CD630_23750 (DUF1540 domain-containing protein), Clostridioides difficile [Q185P6]

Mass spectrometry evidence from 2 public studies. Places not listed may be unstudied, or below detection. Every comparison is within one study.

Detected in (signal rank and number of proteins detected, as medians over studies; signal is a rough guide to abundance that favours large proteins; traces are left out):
• cultured cells; no. 560 of 1900 (1 study)

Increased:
• spores of Clostridioides difficile 630 vs vegetative cells of Clostridioides difficile 630 grown in culture; spores vs vegetative cells: 610-fold (n=3)

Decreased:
• Clostridioides difficile 630 grown anaerobically in mGAM medium; co-culture with Agathobacter rectalis vs mono-culture: quantified only in mono-culture (n=4)